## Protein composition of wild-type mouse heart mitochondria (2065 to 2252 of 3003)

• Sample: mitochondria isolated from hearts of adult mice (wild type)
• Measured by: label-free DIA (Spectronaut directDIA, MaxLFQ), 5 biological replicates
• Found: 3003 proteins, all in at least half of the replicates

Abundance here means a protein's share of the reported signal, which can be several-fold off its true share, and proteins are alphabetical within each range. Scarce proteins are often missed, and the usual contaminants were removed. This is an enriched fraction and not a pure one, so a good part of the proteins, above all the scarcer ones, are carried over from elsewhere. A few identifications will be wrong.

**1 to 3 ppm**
• Abca8b – ABC-type organic anion transporter ABCA8B	annotated in: cell membrane and basolateral cell membrane
• Abca9 – ATP-binding cassette sub-family A member 9	annotated in: membrane
• Abcc8 – ATP-binding cassette, sub-family C (CFTR/MRP), member 8
• Acly – ATP-citrate synthase	annotated in: cytoplasm and cytosol
• Acp2 – Lysosomal acid phosphatase	annotated in: lysosome
• Actl6a – Actin-like protein 6A	annotated in: nucleus
• Adam17 – Disintegrin and metalloproteinase domain-containing protein 17	annotated in: cell membrane and secreted
• Add2 – Beta-adducin	annotated in: cytoplasm and cytoskeleton
• Ago3 – Protein argonaute-3	annotated in: cytoplasm and p-body
• Aldh1a1 – Aldehyde dehydrogenase 1A1	annotated in: cytoplasm and cytosol
• Alox5 – Polyunsaturated fatty acid 5-lipoxygenase	annotated in: cytoplasm and nucleus
• Anxa7 – Annexin A7
• Aoc3 – Amine oxidase [copper-containing] 3	annotated in: cell membrane
• Ap1b1 – AP-1 complex subunit beta-1	annotated in: cytoplasmic vesicle and clathrin-coated vesicle membrane
• Ap1m1 – AP-1 complex subunit mu-1	annotated in: Golgi and cytoplasmic vesicle
• Apob – Apolipoprotein B-100	annotated in: cytoplasm and secreted
• Arhgef6 – Rho guanine nucleotide exchange factor 6	annotated in: cell projection and lamellipodium
• Atp6v1c1 – V-type proton ATPase subunit C 1	annotated in: cytoplasmic vesicle and secretory vesicle
• Atp8a1 – Phospholipid-transporting ATPase IA	annotated in: cytoplasmic vesicle and secretory vesicle
• Bag6 – Large proline-rich protein BAG6	annotated in: cytoplasm and cytosol
• Basp1 – Brain acid soluble protein 1	annotated in: cell membrane and cell projection
• Bub3 – Mitotic checkpoint protein BUB3	annotated in: nucleus and chromosome
• C9 – Complement component C9	annotated in: secreted and target cell membrane
• Capn1 – Calpain-1 catalytic subunit	annotated in: cytoplasm and cell membrane
• Carnmt1 – Carnosine N-methyltransferase	annotated in: cytoplasm and cytosol
• Cask – Peripheral plasma membrane protein CASK	annotated in: nucleus and cytoplasm
• Ccz1 – Vacuolar fusion protein CCZ1 homolog	annotated in: lysosome
• Cd200 – OX-2 membrane glycoprotein	annotated in: cell membrane
• Col18a1 – Collagen alpha-1(XVIII) chain	annotated in: secreted and extracellular space
• Colec12 – Collectin-12	annotated in: membrane
• Copg2 – Coatomer subunit gamma-2	annotated in: cytoplasm and cytosol
• Cops3 – COP9 signalosome complex subunit 3	annotated in: cytoplasm and nucleus
• Cox10 – Protoheme IX farnesyltransferase, mitochondrial	annotated in: mitochondrion
• Crp – C-reactive protein	annotated in: secreted
• Ctps1 – CTP synthase 1	annotated in: cytoplasm and cytosol
• Cttn – Src substrate cortactin	annotated in: cytoplasm and cytoskeleton
• Cyfip1 – Cytoplasmic FMR1-interacting protein 1	annotated in: cytoplasm and perinuclear region
• Cyp2d22 – Cytochrome P450
• Cyth1 – Cytohesin-1	annotated in: cell membrane and cytoplasm
• Ddx42 – ATP-dependent RNA helicase DDX42	annotated in: cytoplasm and nucleus
• Dhrs13 – Dehydrogenase/reductase SDR family member 13	annotated in: secreted
• Dip2c – Disco-interacting protein 2 homolog C
• Dmtn – Dematin	annotated in: cytoplasm and cytosol
• Dpm1 – Dolichol-phosphate mannosyltransferase subunit 1	annotated in: endoplasmic reticulum
• Dusp11 – RNA/RNP complex-1-interacting phosphatase	annotated in: nucleus
• Ece1 – Endothelin-converting enzyme 1	annotated in: cell membrane
• Eftud2 – 116 kDa U5 small nuclear ribonucleoprotein component	annotated in: nucleus
• Eif2b3 – Eukaryotic translation initiation factor 2B, subunit 3
• Eif3j1/Eif3j2 – Eukaryotic translation initiation factor 3 subunit J-A	annotated in: cytoplasm
• Eln – Elastin	annotated in: secreted and extracellular space
• Emilin2 – EMILIN-2	annotated in: secreted and extracellular space
• Eml2 – Echinoderm microtubule-associated protein-like 2	annotated in: cytoplasm and cytoskeleton
• Enpep – Glutamyl aminopeptidase	annotated in: cell membrane
• Erp44 – Endoplasmic reticulum resident protein 44	annotated in: endoplasmic reticulum
• Exoc4 – Exocyst complex component 4	annotated in: midbody and midbody ring
• Fabp5 – Fatty acid-binding protein 5	annotated in: cytoplasm and nucleus
• Far1 – Fatty acyl-CoA reductase 1	annotated in: peroxisome
• Farp1 – FERM, ARHGEF and pleckstrin domain-containing protein 1	annotated in: cell membrane and synapse
• Fhod1 – FH1/FH2 domain-containing protein 1	annotated in: cytoplasm and cytosol
• Fkbp5 – Peptidyl-prolyl cis-trans isomerase FKBP5	annotated in: cytoplasm and nucleus
• Fpgs – Folylpolyglutamate synthase, mitochondrial	annotated in: mitochondrion and cytoplasm
• Gaa – Lysosomal alpha-glucosidase	annotated in: lysosome
• Gapvd1 – GTPase-activating protein and VPS9 domain-containing protein 1	annotated in: membrane and endosome
• Gatm – Glycine amidinotransferase, mitochondrial	annotated in: mitochondrion
• Gbp6 – Guanylate-binding protein 6	annotated in: cytoplasmic vesicle
• Gc – Vitamin D-binding protein	annotated in: secreted
• Gclm – Glutamate--cysteine ligase regulatory subunit
• Get3 – ATPase GET3	annotated in: cytoplasm and endoplasmic reticulum
• Get4 – Golgi to ER traffic protein 4 homolog	annotated in: cytoplasm and cytosol
• Golim4 – Golgi integral membrane protein 4	annotated in: Golgi and endosome membrane
• Gp1ba – Platelet glycoprotein Ib alpha chain	annotated in: membrane
• Gphn – Gephyrin	annotated in: postsynaptic cell membrane and cell membrane
• Gspt1 – Eukaryotic peptide chain release factor GTP-binding subunit ERF3A
• Gucy1b1 – Guanylate cyclase soluble subunit beta-1	annotated in: cytoplasm
• Gvin1 – Interferon-induced very large GTPase 1	annotated in: cytoplasm and cytosol
• Hacd3 – Very-long-chain (3R)-3-hydroxyacyl-CoA dehydratase 3	annotated in: endoplasmic reticulum
• Hacl1 – 2-hydroxyacyl-CoA lyase 1	annotated in: peroxisome
• Hgsnat – Heparan-alpha-glucosaminide N-acetyltransferase	annotated in: lysosome
• Hmox2 – Heme oxygenase 2	annotated in: microsome membrane and endoplasmic reticulum
• Homer2 – Homer protein homolog 2	annotated in: cytoplasm and cell membrane
• Hspa12a – Heat shock 70 kDa protein 12A	annotated in: cytoplasm and nucleus
• Ighg2c – Immunoglobulin heavy constant gamma 2C
• Igkv8-30 – Immunoglobulin kappa chain variable 8-30
• Ilf3 – Interleukin enhancer-binding factor 3	annotated in: nucleus and nucleolus
• Inpp1 – Inositol polyphosphate 1-phosphatase
• Itga2 – Integrin alpha-2	annotated in: membrane
• Itga6 – Integrin alpha-6	annotated in: cell membrane
• Ivns1abp – Influenza virus NS1A-binding protein homolog	annotated in: cytoplasm and cytoskeleton
• Khsrp – Far upstream element-binding protein 2	annotated in: nucleus and cytoplasm
• Kpna3 – Importin subunit alpha-4	annotated in: cytoplasm and nucleus
• Lamtor3 – Ragulator complex protein LAMTOR3	annotated in: late endosome membrane
• Lifr – Leukemia inhibitory factor receptor	annotated in: cell membrane and secreted
• Lman2l – VIP36-like protein	annotated in: endoplasmic reticulum and Golgi
• Lmo7 – LIM domain only 7
• Lpin1 – Phosphatidate phosphatase LPIN1	annotated in: mitochondrion and cytoplasm
• Lrrc8c – Volume-regulated anion channel subunit LRRC8C	annotated in: cell membrane and endoplasmic reticulum
• Lrrfip2 – Leucine-rich repeat flightless-interacting protein 2
• Luc7l2 – Putative RNA-binding protein Luc7-like 2	annotated in: nucleus and nucleoplasm
• Macroh2a1 – Core histone macro-H2A.1	annotated in: nucleus and chromosome
• Map1a – Microtubule-associated protein 1A	annotated in: cytoplasm and cytoskeleton
• Mapk12 – Mitogen-activated protein kinase 12	annotated in: cytoplasm and nucleus
• Mapk3 – Mitogen-activated protein kinase 3	annotated in: cytoplasm and nucleus
• Mcts1 – Malignant T-cell-amplified sequence 1	annotated in: cytoplasm
• Mdn1 – Midasin
• Minpp1 – Multiple inositol polyphosphate phosphatase 1	annotated in: endoplasmic reticulum and secreted
• Mme – Neprilysin	annotated in: cell membrane
• Mmrn1 – Multimerin-1	annotated in: secreted
• Mtg2 – Mitochondrial ribosome-associated GTPase 2
• Mtor – Serine/threonine-protein kinase mTOR	annotated in: lysosome and endoplasmic reticulum
• Mylk – Myosin light chain kinase, smooth muscle	annotated in: cytoplasm and cell projection
• Naglu – Alpha-N-acetylglucosaminidase
• Napg – Gamma-soluble NSF attachment protein	annotated in: membrane and Golgi
• Ncam1 – Neural cell adhesion molecule 1	annotated in: cell membrane
• Niban2 – Protein Niban 2	annotated in: cytoplasm and cytosol
• Nop56 – Nucleolar protein 56	annotated in: nucleus and nucleolus
• Npepl1 – Probable aminopeptidase NPEPL1
• Nploc4 – Nuclear protein localization protein 4 homolog	annotated in: cytoplasm and cytosol
• Npm1 – Nucleophosmin	annotated in: nucleus and nucleolus
• Nudt5 – ADP-sugar pyrophosphatase	annotated in: nucleus
• Nup93 – Nuclear pore complex protein Nup93	annotated in: nucleus and nuclear pore complex
• Ogt – UDP-N-acetylglucosamine--peptide N-acetylglucosaminyltransferase 110 kDa subunit	annotated in: cytoplasm and nucleus
• Osbpl2 – Oxysterol-binding protein-related protein 2	annotated in: cytoplasm and cytosol
• Pabpn1 – Polyadenylate-binding protein 2	annotated in: cytoplasm and nucleus
• Pcyox1 – Prenylcysteine oxidase 1	annotated in: lysosome
• Pdxk – Pyridoxal kinase	annotated in: cytoplasm and cytosol
• Pfdn2 – Prefoldin subunit 2	annotated in: nucleus and cytoplasm
• Pggt1b – Geranylgeranyl transferase type-1 subunit beta
• Pgm2 – Phosphopentomutase	annotated in: cytoplasm and cytosol
• Pigk – GPI-anchor transamidase	annotated in: endoplasmic reticulum
• Pigs – GPI-anchor transamidase component PIGS	annotated in: endoplasmic reticulum
• Pip4p1 – Type 1 phosphatidylinositol 4,5-bisphosphate 4-phosphatase	annotated in: late endosome membrane and lysosome
• Pla2g15 – Lysosomal phospholipase A and acyltransferase	annotated in: secreted and lysosome
• Plcd1 – 1-phosphatidylinositol 4,5-bisphosphate phosphodiesterase delta-1
• Plekhm2 – Pleckstrin homology domain-containing family M member 2	annotated in: cytoplasm and lysosome
• Plpp3 – Phospholipid phosphatase 3	annotated in: cell membrane and basolateral cell membrane
• Pomgnt2 – Protein O-linked-mannose beta-1,4-N-acetylglucosaminyltransferase 2	annotated in: endoplasmic reticulum
• Pon1 – Serum paraoxonase/arylesterase 1	annotated in: secreted and extracellular space
• Prelp – Prolargin	annotated in: secreted and extracellular space
• Prkaa1 – 5'-AMP-activated protein kinase catalytic subunit alpha-1	annotated in: cytoplasm and nucleus
• Ptpn9 – Tyrosine-protein phosphatase non-receptor type 9	annotated in: cytoplasm
• Ptprc – Receptor-type tyrosine-protein phosphatase C	annotated in: cell membrane and membrane raft
• Pxdn – Peroxidasin homolog	annotated in: secreted and extracellular space
• Q99KU6 – Bombesin receptor-activated protein C6orf89 homolog	annotated in: Golgi and cytoplasm
• Q9D9H8 – Mitochondrial protein C2orf69 homolog	annotated in: mitochondrion
• Rab27b – Ras-related protein Rab-27B	annotated in: membrane and late endosome
• Rab5a – Ras-related protein Rab-5A	annotated in: cell membrane and early endosome membrane
• Rilp – Rab-interacting lysosomal protein	annotated in: late endosome membrane and lysosome
• Rmc1 – Regulator of MON1-CCZ1 complex	annotated in: lysosome and late endosome membrane
• Rock1 – Rho-associated protein kinase 1	annotated in: cytoplasm and cytoskeleton
• Rpn2 – Dolichyl-diphosphooligosaccharide--protein glycosyltransferase subunit 2	annotated in: endoplasmic reticulum
• Rragb/Rraga – Ras-related GTP-binding protein B	annotated in: cytoplasm and lysosome
• RTRAF – RNA transcription, translation and transport factor protein	annotated in: nucleus and cytoplasm
• Sacs – Sacsin	annotated in: cytoplasm
• Sardh – Sarcosine dehydrogenase, mitochondrial	annotated in: mitochondrion
• Sars1 – Serine--tRNA ligase, cytoplasmic	annotated in: cytoplasm and nucleus
• Scamp1 – Secretory carrier-associated membrane protein 1	annotated in: Golgi and recycling endosome membrane
• Sel1l – Protein sel-1 homolog 1	annotated in: endoplasmic reticulum
• Serpinf1 – Pigment epithelium-derived factor	annotated in: secreted and melanosome
• Serpinf2 – Alpha-2-antiplasmin	annotated in: secreted
• Setd3 – Actin-histidine N-methyltransferase	annotated in: cytoplasm and nucleus
• Setd7 – Histone-lysine N-methyltransferase SETD7	annotated in: nucleus and chromosome
• Sf3b3 – Splicing factor 3B subunit 3	annotated in: nucleus
• Sgsh – Heparan N-sulfatase
• Slc27a4 – Long-chain fatty acid transport protein 4	annotated in: endoplasmic reticulum
• Slc38a10 – Solute carrier family 38 member 10	annotated in: membrane
• Slc3a2 – Amino acid transporter heavy chain SLC3A2	annotated in: apical cell membrane and cell membrane
• Snrnp200 – U5 small nuclear ribonucleoprotein 200 kDa helicase	annotated in: nucleus
• Snu13 – NHP2-like protein 1	annotated in: nucleus and nucleolus
• Spryd7 – SPRY domain-containing protein 7
• Stat3 – Signal transducer and activator of transcription 3	annotated in: cytoplasm and nucleus
• Stxbp3 – Syntaxin-binding protein 3	annotated in: cytoplasm and cytosol
• Sun2 – SUN domain-containing protein 2	annotated in: nucleus and endosome membrane
• Surf4 – Surfeit locus protein 4	annotated in: endoplasmic reticulum and Golgi
• Tbc1d17 – TBC1 domain family member 17	annotated in: cytoplasmic vesicle and autophagosome
• Tep1 – Telomerase protein component 1	annotated in: nucleus and chromosome
• Tial1 – Nucleolysin TIAR	annotated in: nucleus and cytoplasm
• Tiprl – TIP41-like protein	annotated in: cytoplasm
• Tmed1 – Transmembrane emp24 domain-containing protein 1	annotated in: cell membrane and endoplasmic reticulum
• Tmem192 – Transmembrane protein 192	annotated in: lysosome and late endosome
• Tmem38a – Trimeric intracellular cation channel type A	annotated in: sarcoplasmic reticulum membrane and nucleus
• Trim54 – Tripartite motif-containing protein 54	annotated in: cytoplasm and cytoskeleton
• Uchl1 – Ubiquitin carboxyl-terminal hydrolase isozyme L1	annotated in: cytoplasm and endoplasmic reticulum
• Ufd1 – Ubiquitin recognition factor in ER-associated degradation protein 1	annotated in: nucleus and cytoplasm
• Usp15 – Ubiquitin carboxyl-terminal hydrolase 15	annotated in: cytoplasm and nucleus
• Usp20 – Ubiquitin carboxyl-terminal hydrolase 20	annotated in: cytoplasm and endoplasmic reticulum
• Vamp7 – Vesicle-associated membrane protein 7	annotated in: cytoplasmic vesicle and secretory vesicle membrane
• Vps26b – Vacuolar protein sorting-associated protein 26B	annotated in: cytoplasm and membrane
• Vps33b – Vacuolar protein sorting-associated protein 33B	annotated in: late endosome membrane and lysosome